# PF3D7_0513500 (Mitochondrial import inner membrane translocase subunit TIM16, putative) in Plasmodium falciparum

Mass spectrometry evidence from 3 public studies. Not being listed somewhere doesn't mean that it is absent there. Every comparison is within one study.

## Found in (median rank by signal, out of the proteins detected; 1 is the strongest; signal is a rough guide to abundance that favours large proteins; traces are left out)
* gametocytes: no. 750 of 4300 (1 study)
* asexual blood stage (Plasmodium falciparum with Homo sapiens): no. 2300 of 5900 (1 study)
* cultured cells: no. 2100 of 3800 (2 studies, 1700 to 2500)

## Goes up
* Plasmodium falciparum IGP2 gametocytes in cultured human red blood cells | DPL deletion vs wild type, day 12 | 1.5× (n=4)

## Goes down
* Plasmodium falciparum parasites in cultured human red blood cells, whole cell lysate | GID2 knockout vs wild type | 1.6× (n=5)